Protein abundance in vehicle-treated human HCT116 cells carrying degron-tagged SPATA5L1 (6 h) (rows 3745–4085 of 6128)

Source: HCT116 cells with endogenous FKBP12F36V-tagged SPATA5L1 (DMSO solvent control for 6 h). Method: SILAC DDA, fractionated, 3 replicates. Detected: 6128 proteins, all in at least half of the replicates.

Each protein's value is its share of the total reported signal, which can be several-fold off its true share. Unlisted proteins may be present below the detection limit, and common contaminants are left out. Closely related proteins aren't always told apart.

- Citron Rho-interacting kinase (CIT) — 16 ppm, detected in 2 of 3
- Electrogenic aspartate/glutamate antiporter SLC25A12, mitochondrial (SLC25A12) — 16 ppm
- Actin, alpha cardiac muscle 1 (ACTC1/ACTA1) — 16 ppm
- Dolichyl-diphosphooligosaccharide--protein glycosyltransferase subunit MAGT1 (MAGT1) — 16 ppm, detected in 2 of 3
- CCR4-NOT transcription complex subunit 2 (CNOT2) — 16 ppm
- Versican core protein (VCAN) — 16 ppm, detected in 2 of 3
- Pre-mRNA-splicing factor SYF2 (SYF2) — 16 ppm
- Alpha-galactosidase A (GLA) — 16 ppm
- Brefeldin A-inhibited guanine nucleotide-exchange protein 2 (ARFGEF2) — 16 ppm, detected in 2 of 3
- Intermembrane lipid transfer protein VPS13B (VPS13B) — 16 ppm
- Phosphatidylinositol 3-kinase catalytic subunit type 3 (PIK3C3) — 16 ppm
- Epithelial splicing regulatory protein 2 (ESRP2) — 16 ppm
- A-kinase anchor protein 17A (AKAP17A) — 16 ppm
- Signal peptidase complex catalytic subunit SEC11C (SEC11C) — 16 ppm
- 5-taurinomethyluridine-[tRNA] synthase subunit MTO1, mitochondrial (MTO1) — 16 ppm
- CTTNBP2 N-terminal-like protein (CTTNBP2NL) — 16 ppm
- DNA-directed RNA polymerase II subunit RPB9 (POLR2I) — 16 ppm
- SRSF protein kinase 2 (SRPK2) — 16 ppm
- UDP-N-acetylglucosamine transferase subunit ALG13 (ALG13) — 16 ppm
- Sterile alpha motif domain-containing protein 1 (SAMD1) — 16 ppm
- Fermitin family homolog 1 (FERMT1) — 16 ppm
- B-cell lymphoma/leukemia 10 (BCL10) — 16 ppm
- Transmembrane emp24 domain-containing protein 1 (TMED1) — 16 ppm
- DNA polymerase beta (POLB) — 16 ppm
- non-specific serine/threonine protein kinase (MAP4K4) — 16 ppm
- Double-strand break repair protein MRE11 (MRE11) — 16 ppm, detected in 2 of 3
- Prostaglandin E synthase (PTGES) — 16 ppm
- E3 ubiquitin-protein ligase Itchy homolog (ITCH) — 16 ppm, detected in 2 of 3
- Probable tRNA(His) guanylyltransferase (THG1L) — 16 ppm
- Mediator of RNA polymerase II transcription subunit 20 (MED20) — 16 ppm
- E3 ubiquitin-protein ligase RNF13 (RNF13) — 16 ppm
- Biogenesis of lysosome-related organelles complex 1 subunit 2 (BLOC1S2) — 16 ppm
- Protein prenyltransferase alpha subunit repeat-containing protein 1 (PTAR1) — 16 ppm
- Vacuolar protein sorting-associated protein 16 homolog (VPS16) — 16 ppm
- Protein FAM89A (FAM89A) — 16 ppm
- Survival motor neuron protein (SMN1) — 16 ppm, detected in 2 of 3
- Krueppel-like factor 5 (KLF5) — 16 ppm
- SUN domain-containing protein 2 (SUN2) — 16 ppm
- Ribonuclease P protein subunit p25-like protein (RPP25L) — 16 ppm
- Charged multivesicular body protein 1b (CHMP1B) — 16 ppm, detected in 2 of 3
- Eukaryotic elongation factor 2 kinase (EEF2K) — 16 ppm
- Prostaglandin reductase 2 (PTGR2) — 16 ppm
- Grainyhead-like protein 2 homolog (GRHL2) — 16 ppm
- CASP8-associated protein 2 (CASP8AP2) — 16 ppm, detected in 2 of 3
- Dedicator of cytokinesis protein 1 (DOCK1) — 16 ppm
- DnaJ homolog subfamily B member 12 (DNAJB12) — 16 ppm
- MHC class II regulatory factor RFX1 (RFX1) — 16 ppm
- Eukaryotic translation initiation factor 4E-binding protein 2 (EIF4EBP2) — 16 ppm
- Exocyst complex component 3 (EXOC3) — 16 ppm, detected in 2 of 3
- Coiled-coil domain-containing protein 43 (CCDC43) — 16 ppm
- Enoyl-[acyl-carrier-protein] reductase, mitochondrial (MECR) — 16 ppm
- Membrane-associated guanylate kinase, WW and PDZ domain-containing protein 1 (MAGI1) — 16 ppm
- Zinc finger protein 593 (ZNF593) — 16 ppm
- E3 ubiquitin-protein ligase UBR1 (UBR1) — 16 ppm
- 5'-3' exoribonuclease 1 (XRN1) — 16 ppm, detected in 2 of 3
- Lipase maturation factor 2 (LMF2) — 16 ppm
- COMM domain-containing protein 4 (COMMD4) — 16 ppm
- Cytospin-B (SPECC1) — 15 ppm
- Gamma-tubulin complex component 3 (TUBGCP3) — 15 ppm
- Large ribosomal subunit protein bL33m (MRPL33) — 15 ppm
- G2/mitotic-specific cyclin-B1 (CCNB1) — 15 ppm
- THO complex subunit 5 (THOC5) — 15 ppm, detected in 2 of 3
- E3 SUMO-protein ligase NSE2 (NSMCE2) — 15 ppm
- Sister chromatid cohesion protein DCC1 (DSCC1) — 15 ppm
- RalA-binding protein 1 (RALBP1) — 15 ppm
- Protein YIPF6 (YIPF6) — 15 ppm
- Antigen peptide transporter 2 (TAP2) — 15 ppm
- Corrinoid adenosyltransferase MMAB (MMAB) — 15 ppm
- Protein phosphatase 1 regulatory subunit 12C (PPP1R12C) — 15 ppm
- Lethal(3)malignant brain tumor-like protein 3 (L3MBTL3) — 15 ppm
- Engulfment and cell motility protein 2 (ELMO2) — 15 ppm
- DNA methyltransferase 1-associated protein 1 (DMAP1) — 15 ppm, detected in 2 of 3
- Tyrosine-protein kinase Fer (FER) — 15 ppm
- Tripartite motif-containing protein 26 (TRIM26) — 15 ppm
- TATA box-binding protein-like 1 (TBPL1) — 15 ppm
- Protein jagunal homolog 1 (JAGN1) — 15 ppm
- Vacuolar ATPase assembly integral membrane protein VMA21 (VMA21) — 15 ppm
- KH domain-containing RNA-binding protein QKI (QKI) — 15 ppm
- Bis(monoacylglycero)phosphate synthase CLN5 (CLN5) — 15 ppm
- Homocysteine-responsive endoplasmic reticulum-resident ubiquitin-like domain member 2 protein (HERPUD2) — 15 ppm, detected in 2 of 3
- EKC/KEOPS complex subunit LAGE3 (LAGE3) — 15 ppm
- 3-ketodihydrosphingosine reductase (KDSR) — 15 ppm
- Pituitary tumor-transforming gene 1 protein-interacting protein (PTTG1IP) — 15 ppm
- CDK2-associated and cullin domain-containing protein 1 (CACUL1) — 15 ppm
- CTD small phosphatase-like protein 2 (CTDSPL2) — 15 ppm
- Protein BRICK1 (BRK1) — 15 ppm, detected in 2 of 3
- Phosphatidylinositol 3-kinase regulatory subunit beta (PIK3R2) — 15 ppm
- Mothers against decapentaplegic homolog 4 (SMAD4) — 15 ppm, detected in 2 of 3
- EARP and GARP complex-interacting protein 1 (EIPR1) — 15 ppm
- Rho guanine nucleotide exchange factor 12 (ARHGEF12) — 15 ppm, detected in 2 of 3
- Gamma-aminobutyric acid receptor-associated protein-like 2 (GABARAPL2) — 15 ppm
- Beta-2-syntrophin (SNTB2) — 15 ppm
- Alanine--tRNA ligase, mitochondrial (AARS2) — 15 ppm
- Malonyl-CoA decarboxylase, mitochondrial (MLYCD) — 15 ppm
- Serine/threonine-protein kinase TBK1 (TBK1) — 15 ppm
- Anaphase-promoting complex subunit 1 (ANAPC1) — 15 ppm
- Calcineurin B homologous protein 3 (TESC) — 15 ppm
- Histone deacetylase 8 (HDAC8) — 15 ppm
- Endonuclease G, mitochondrial (ENDOG) — 15 ppm
- ATP-dependent RNA helicase DHX8 (DHX8) — 15 ppm
- Protein SSXT (SS18) — 15 ppm
- Immortalization up-regulated protein (IMUP) — 15 ppm
- Transcription initiation factor IIA subunit 2 (GTF2A2) — 15 ppm
- Isochorismatase domain-containing protein 2 (ISOC2) — 15 ppm
- Exocyst complex component 1 (EXOC1) — 15 ppm
- Uncharacterized protein C1orf122 (C1orf122) — 15 ppm
- Ubiquitin-like protein 5 (UBL5) — 15 ppm
- Seizure 6-like protein 2 (SEZ6L2) — 15 ppm
- Striatin-interacting protein 1 (STRIP1) — 15 ppm
- Nuclease EXOG, mitochondrial (EXOG) — 15 ppm
- CREB-binding protein (CREBBP) — 15 ppm
- DNA polymerase subunit gamma-1 (POLG) — 15 ppm
- Casein kinase I isoform gamma-3 (CSNK1G3) — 15 ppm
- Transcription factor RelB (RELB) — 15 ppm
- Haloacid dehalogenase-like hydrolase domain-containing protein 2 (HDHD2) — 15 ppm
- Small ubiquitin-related modifier 3 (SUMO3) — 15 ppm, detected in 2 of 3
- Endoplasmic reticulum junction formation protein lunapark (LNPK) — 15 ppm
- Putative E3 ubiquitin-protein ligase UBR7 (UBR7) — 15 ppm
- Ubiquitin-conjugating enzyme E2 T (UBE2T) — 15 ppm
- Histone deacetylase complex subunit SAP30 (SAP30) — 15 ppm
- Frizzled-6 (FZD6) — 15 ppm
- Acylphosphatase-1 (ACYP1) — 15 ppm
- DNA repair protein RAD51 homolog 3 (RAD51C) — 15 ppm
- WD repeat-containing protein 48 (WDR48) — 15 ppm
- Lysophospholipid acyltransferase 5 (LPCAT3) — 15 ppm
- Beta-arrestin-1 (ARRB1) — 15 ppm
- Acyl-CoA dehydrogenase family member 10 (ACAD10) — 15 ppm, detected in 2 of 3
- Ribonuclease P protein subunit p29 (POP4) — 15 ppm
- Sodium bicarbonate cotransporter 3 (SLC4A7) — 15 ppm
- Terminal uridylyltransferase 7 (TUT7) — 15 ppm
- Leucine carboxyl methyltransferase 1 (LCMT1) — 15 ppm
- Tumor necrosis factor receptor superfamily member 6 (FAS) — 14 ppm
- Mitochondrial import inner membrane translocase subunit Tim23 (TIMM23) — 14 ppm
- Myotubularin-related protein 5 (SBF1) — 14 ppm
- Protein strawberry notch homolog 1 (SBNO1) — 14 ppm, detected in 2 of 3
- Protein SPT2 homolog (SPTY2D1) — 14 ppm, detected in 2 of 3
- ADP-dependent glucokinase (ADPGK) — 14 ppm
- Protein HID1 (HID1) — 14 ppm
- Coiled-coil domain-containing protein 93 (CCDC93) — 14 ppm, detected in 2 of 3
- SOSS complex subunit C (INIP) — 14 ppm
- Mediator of RNA polymerase II transcription subunit 21 (MED21) — 14 ppm
- Oxysterol-binding protein-related protein 11 (OSBPL11) — 14 ppm
- ADP/ATP translocase 1 (SLC25A4) — 14 ppm, detected in 2 of 3
- KH homology domain-containing protein 4 (KHDC4) — 14 ppm
- 3'-5' exoribonuclease HELZ2 (HELZ2) — 14 ppm
- BRISC and BRCA1-A complex member 1 (BABAM1) — 14 ppm
- Transcription factor Sp1 (SP1) — 14 ppm
- Mitochondrial assembly of ribosomal large subunit protein 1 (MALSU1) — 14 ppm
- Kinesin-like protein KIF3A (KIF3A) — 14 ppm
- NADH dehydrogenase [ubiquinone] 1 alpha subcomplex subunit 3 (NDUFA3) — 14 ppm
- ATPase family AAA domain-containing protein 2 (ATAD2) — 14 ppm
- Rho GTPase-activating protein 35 (ARHGAP35) — 14 ppm
- E3 ubiquitin-protein ligase RNF213 (RNF213) — 14 ppm, detected in 2 of 3
- Disintegrin and metalloproteinase domain-containing protein 17 (ADAM17) — 14 ppm
- TBC1 domain family member 23 (TBC1D23) — 14 ppm
- Large ribosomal subunit protein uL2m (MRPL2) — 14 ppm, detected in 2 of 3
- Zinc finger protein 148 (ZNF148) — 14 ppm, detected in 2 of 3
- MHC class I polypeptide-related sequence B (MICB) — 14 ppm
- Pyrroline-5-carboxylate reductase 3 (PYCR3) — 14 ppm
- Calmodulin-regulated spectrin-associated protein 2 (CAMSAP2) — 14 ppm
- Protein MON2 homolog (MON2) — 14 ppm
- COMM domain-containing protein 9 (COMMD9) — 14 ppm
- Probable helicase with zinc finger domain (HELZ) — 14 ppm
- Nucleolus and neural progenitor protein (NEPRO) — 14 ppm
- Transducin-like enhancer protein 3 (TLE3) — 14 ppm
- BRISC and BRCA1-A complex member 2 (BABAM2) — 14 ppm
- Actin-related protein 5 (ACTR5) — 14 ppm
- PSME3-interacting protein (PSME3IP1) — 14 ppm
- DnaJ homolog subfamily C member 17 (DNAJC17) — 14 ppm
- Protein FMC1 homolog (FMC1) — 14 ppm
- Calcium-transporting ATPase type 2C member 1 (ATP2C1) — 14 ppm
- Motile sperm domain-containing protein 1 (MOSPD1) — 14 ppm
- Coiled-coil domain-containing protein 50 (CCDC50) — 14 ppm, detected in 2 of 3
- Protein sel-1 homolog 1 (SEL1L) — 14 ppm
- Zinc finger protein-like 1 (ZFPL1) — 14 ppm
- TBC1 domain family member 5 (TBC1D5) — 14 ppm, detected in 2 of 3
- Small COPII coat GTPase SAR1B (SAR1B) — 14 ppm
- Coiled-coil domain-containing protein 134 (CCDC134) — 14 ppm
- Carbonyl reductase [NADPH] 3 (CBR3) — 14 ppm
- Ephrin-B1 (EFNB1) — 14 ppm
- Eukaryotic translation initiation factor 4E transporter (EIF4ENIF1) — 14 ppm
- Protein cholesin (CHLSN) — 14 ppm
- Chromatin assembly factor 1 subunit B (CHAF1B) — 14 ppm
- Golgin subfamily A member 5 (GOLGA5) — 14 ppm
- Centrosomal protein of 85 kDa (CEP85) — 14 ppm
- Disintegrin and metalloproteinase domain-containing protein 9 (ADAM9) — 14 ppm
- Serum response factor-binding protein 1 (SRFBP1) — 14 ppm
- Sodium/potassium-transporting ATPase subunit alpha-3 (ATP1A3) — 14 ppm
- Vacuolar protein sorting-associated protein 18 homolog (VPS18) — 14 ppm
- Transcription factor MafF (MAFF) — 14 ppm
- Chromatin assembly factor 1 subunit A (CHAF1A) — 14 ppm, detected in 2 of 3
- SWI/SNF-related matrix-associated actin-dependent regulator of chromatin subfamily A containing DEAD/H box 1 (SMARCAD1) — 14 ppm
- RAC-alpha serine/threonine-protein kinase (AKT1) — 14 ppm
- PTB domain-containing engulfment adapter protein 1 (GULP1) — 14 ppm
- 2-amino-3-ketobutyrate coenzyme A ligase, mitochondrial (GCAT) — 14 ppm
- N-alpha-acetyltransferase 35, NatC auxiliary subunit (NAA35) — 14 ppm
- Ferroptosis suppressor protein 1 (AIFM2) — 14 ppm
- NAD kinase 2, mitochondrial (NADK2) — 14 ppm
- NAD-dependent protein deacylase sirtuin-6 (SIRT6) — 14 ppm
- Interferon regulatory factor 3 (IRF3) — 14 ppm
- Ceramide transfer protein (CERT1) — 14 ppm
- CDK-activating kinase assembly factor MAT1 (MNAT1) — 14 ppm
- Maleylacetoacetate isomerase (GSTZ1) — 14 ppm
- DnaJ homolog subfamily C member 16 (DNAJC16) — 14 ppm
- Tetratricopeptide repeat protein 27 (TTC27) — 14 ppm
- Methylthioribulose-1-phosphate dehydratase (APIP) — 14 ppm
- Serine/threonine-protein kinase ATR (ATR) — 14 ppm
- Mitochondrial adenyl nucleotide antiporter SLC25A25 (SLC25A25) — 14 ppm
- Mitochondrial pyruvate carrier 2 (MPC2) — 14 ppm
- Protein FAM118B (FAM118B) — 14 ppm
- Transcription initiation factor TFIID subunit 5 (TAF5) — 14 ppm, detected in 2 of 3
- TOM1-like protein 1 (TOM1L1) — 14 ppm
- Vacuolar protein sorting-associated protein 52 homolog (VPS52) — 14 ppm, detected in 2 of 3
- Histone-lysine N-methyltransferase SETD1A (SETD1A) — 14 ppm
- eIF-2-alpha kinase GCN2 (EIF2AK4) — 14 ppm
- tRNA (34-2'-O)-methyltransferase regulator WDR6 (WDR6) — 14 ppm
- Transcription elongation factor A protein-like 4 (TCEAL4) — 14 ppm
- DNA dC->dU-editing enzyme APOBEC-3F (APOBEC3F) — 14 ppm
- E3 ubiquitin-protein ligase TRIM56 (TRIM56) — 14 ppm
- Cytochrome c oxidase subunit 7B, mitochondrial (COX7B) — 14 ppm
- Actin-binding protein WASF1 (WASF1) — 14 ppm
- Methylcrotonoyl-CoA carboxylase subunit alpha, mitochondrial (MCCC1) — 14 ppm
- Serine/threonine-protein kinase tousled-like 2 (TLK2) — 14 ppm
- Centrosomal protein of 170 kDa protein B (CEP170B) — 14 ppm, detected in 2 of 3
- Methylmalonyl-CoA mutase, mitochondrial (MMUT) — 14 ppm
- Disco-interacting protein 2 homolog A (DIP2A) — 14 ppm, detected in 2 of 3
- Krueppel-like factor 16 (KLF16) — 14 ppm
- Cullin-5 (CUL5) — 13 ppm
- Protein FRA10AC1 (FRA10AC1) — 13 ppm
- Pleckstrin homology domain-containing family J member 1 (PLEKHJ1) — 13 ppm, detected in 2 of 3
- Glutathione S-transferase 3, mitochondrial (MGST3) — 13 ppm
- SPRY domain-containing protein 7 (SPRYD7) — 13 ppm
- InaD-like protein (PATJ) — 13 ppm
- Protein YIPF3 (YIPF3) — 13 ppm
- Cilia- and flagella-associated protein 298 (CFAP298) — 13 ppm
- COUP transcription factor 2 (NR2F2/NR2F1) — 13 ppm
- GA-binding protein alpha chain (GABPA) — 13 ppm
- Cyclin-dependent kinase inhibitor 1 (CDKN1A) — 13 ppm
- Serine/threonine-protein kinase PLK1 (PLK1) — 13 ppm
- Nischarin (NISCH) — 13 ppm
- Myosin light chain kinase, smooth muscle (MYLK) — 13 ppm
- Branched-chain alpha-ketoacid dehydrogenase kinase (BCKDK) — 13 ppm
- Phosphatidate cytidylyltransferase 2 (CDS2) — 13 ppm
- Chromodomain-helicase-DNA-binding protein 1-like (CHD1L) — 13 ppm
- Phostensin (PPP1R18) — 13 ppm
- Cyclin-L1 (CCNL1) — 13 ppm
- ADP-ribose glycohydrolase MACROD1 (MACROD1) — 13 ppm
- HEAT repeat-containing protein 5B (HEATR5B) — 13 ppm
- Diphosphoinositol polyphosphate phosphohydrolase 2 (NUDT4) — 13 ppm, detected in 2 of 3
- Ras-related protein Rab-23 (RAB23) — 13 ppm
- Calcium uptake protein 2, mitochondrial (MICU2) — 13 ppm
- Sorting nexin-4 (SNX4) — 13 ppm
- Chromatin accessibility complex protein 1 (CHRAC1) — 13 ppm
- Conserved oligomeric Golgi complex subunit 4 (COG4) — 13 ppm
- Rho guanine nucleotide exchange factor 18 (ARHGEF18) — 13 ppm
- M-phase phosphoprotein 6 (MPHOSPH6) — 13 ppm, detected in 2 of 3
- Leucyl-cystinyl aminopeptidase (LNPEP) — 13 ppm
- Katanin p60 ATPase-containing subunit A-like 1 (KATNAL1) — 13 ppm, detected in 2 of 3
- Syndecan-1 (SDC1) — 13 ppm
- Vacuolar protein sorting-associated protein 26C (VPS26C) — 13 ppm
- Ribonucleoprotein PTB-binding 2 (RAVER2) — 13 ppm
- Aldehyde dehydrogenase family 16 member A1 (ALDH16A1) — 13 ppm
- E3 SUMO-protein ligase CBX4 (CBX4) — 13 ppm
- Iron-sulfur cluster co-chaperone protein HscB (HSCB) — 13 ppm
- Ribosomal RNA processing protein 36 homolog (RRP36) — 13 ppm, detected in 2 of 3
- Rhomboid domain-containing protein 2 (RHBDD2) — 13 ppm
- Ceramide synthase 6 (CERS6) — 13 ppm
- Solute carrier family 35 member F2 (SLC35F2) — 13 ppm
- Exocyst complex component 2 (EXOC2) — 13 ppm
- WW domain-binding protein 2 (WBP2) — 13 ppm
- Cytochrome c oxidase assembly factor 6 homolog (COA6) — 13 ppm
- Protein XRP2 (RP2) — 13 ppm
- TRPM8 channel-associated factor 1 (TCAF1) — 13 ppm
- Melanoma-associated antigen E2 (MAGEE2) — 13 ppm
- Vacuolar fusion protein CCZ1 homolog B (CCZ1B/CCZ1) — 13 ppm
- Thioredoxin reductase 2, mitochondrial (TXNRD2) — 13 ppm
- Neurochondrin (NCDN) — 13 ppm
- Vesicle transport through interaction with t-SNAREs homolog 1B (VTI1B) — 13 ppm
- tRNA endonuclease ANKZF1 (ANKZF1) — 13 ppm
- Cell division cycle protein 23 homolog (CDC23) — 13 ppm, detected in 2 of 3
- AT-rich interactive domain-containing protein 4A (ARID4A) — 13 ppm
- Kinesin-like protein KIF1C (KIF1C) — 13 ppm
- Peroxisomal biogenesis factor 19 (PEX19) — 13 ppm
- Guanosine-3',5'-bis(diphosphate) 3'-pyrophosphohydrolase MESH1 (HDDC3) — 13 ppm
- Ceramide glucosyltransferase (UGCG) — 13 ppm
- DnaJ homolog subfamily B member 4 (DNAJB4) — 13 ppm
- ERBB receptor feedback inhibitor 1 (ERRFI1) — 13 ppm
- Transcription factor 20 (TCF20) — 13 ppm
- Pre-mRNA-splicing factor SLU7 (SLU7) — 13 ppm
- AP-4 complex subunit epsilon-1 (AP4E1) — 13 ppm
- Lipoyl synthase, mitochondrial (LIAS) — 13 ppm
- Nuclear envelope pore membrane protein POM 121C (POM121C) — 13 ppm
- Cell division cycle protein 16 homolog (CDC16) — 13 ppm
- Deoxycytidylate deaminase (DCTD) — 13 ppm
- Tight junction-associated protein 1 (TJAP1) — 13 ppm
- 5'(3')-deoxyribonucleotidase, cytosolic type (NT5C) — 13 ppm
- POC1 centriolar protein homolog B (POC1B) — 13 ppm, detected in 2 of 3
- DET1- and DDB1-associated protein 1 (DDA1) — 13 ppm
- Rho GTPase-activating protein 4 (ARHGAP4) — 13 ppm
- LanC-like protein 2 (LANCL2) — 13 ppm
- GPI-anchor transamidase component PIGT (PIGT) — 13 ppm, detected in 2 of 3
- Optineurin (OPTN) — 13 ppm
- Ubiquitin-like modifier-activating enzyme ATG7 (ATG7) — 13 ppm
- Acetyl-coenzyme A transporter 1 (SLC33A1) — 13 ppm
- DNA fragmentation factor subunit beta (DFFB) — 13 ppm
- Cytotoxic granule associated RNA binding protein TIA1 (TIA1) — 13 ppm
- Mitogen-activated protein kinase kinase kinase 7 (MAP3K7) — 13 ppm
- Protein FAM91A1 (FAM91A1) — 13 ppm
- AN1-type zinc finger protein 2B (ZFAND2B) — 13 ppm, detected in 2 of 3
- Long-chain fatty acid transport protein 2 (SLC27A2) — 13 ppm, detected in 2 of 3
- Pre-mRNA cleavage complex 2 protein Pcf11 (PCF11) — 13 ppm
- Coiled-coil domain-containing protein 9 (CCDC9) — 13 ppm
- Adaptin ear-binding coat-associated protein 2 (NECAP2) — 13 ppm
- BLOC-2 complex member HPS6 (HPS6) — 13 ppm, detected in 2 of 3
- Mediator of RNA polymerase II transcription subunit 29 (MED29) — 13 ppm, detected in 2 of 3
- Protein FAM32A (FAM32A) — 13 ppm
- Adenosine 3'-phospho 5'-phosphosulfate transporter 1 (SLC35B2) — 13 ppm
- SUZ RNA-binding domain-containing (SZRD1) — 13 ppm
- Protein TASOR 2 (TASOR2) — 13 ppm
- Cysteine-rich and transmembrane domain-containing protein 1 (CYSTM1) — 13 ppm
- Sperm-associated antigen 7 (SPAG7) — 13 ppm
- Polypeptide N-acetylgalactosaminyltransferase 2 (GALNT2) — 13 ppm
- Cytochrome c oxidase assembly factor 4 homolog, mitochondrial (COA4) — 13 ppm
- Mth938 domain-containing protein (AAMDC) — 13 ppm
- Dixin (DIXDC1) — 13 ppm
- Sodium- and chloride-dependent creatine transporter 1 (SLC6A8) — 13 ppm
- AT-rich interactive domain-containing protein 4B (ARID4B) — 13 ppm
- Ephrin type-A receptor 1 (EPHA1) — 13 ppm
- CDP-diacylglycerol--inositol 3-phosphatidyltransferase (CDIPT) — 13 ppm
- Ubiquitin carboxyl-terminal hydrolase 34 (USP34) — 13 ppm
- Helicase SRCAP (SRCAP) — 13 ppm
- Tyrosyl-DNA phosphodiesterase 2 (TDP2) — 13 ppm
- Ubiquitin-conjugating enzyme E2 R1 (CDC34) — 12 ppm
- SH2/SH3 adapter protein NCK1 (NCK1) — 12 ppm, detected in 2 of 3
- Transmembrane protein 230 (TMEM230) — 12 ppm
- Integrator complex subunit 10 (INTS10) — 12 ppm
- Ufm1-specific protease 2 (UFSP2) — 12 ppm
- Mitotic deacetylase-associated SANT domain protein (MIDEAS) — 12 ppm, detected in 2 of 3
- DNA-directed RNA polymerase III subunit RPC2 (POLR3B) — 12 ppm, detected in 2 of 3
- STING ER exit protein (STEEP1) — 12 ppm
- Zinc finger protein 787 (ZNF787) — 12 ppm, detected in 2 of 3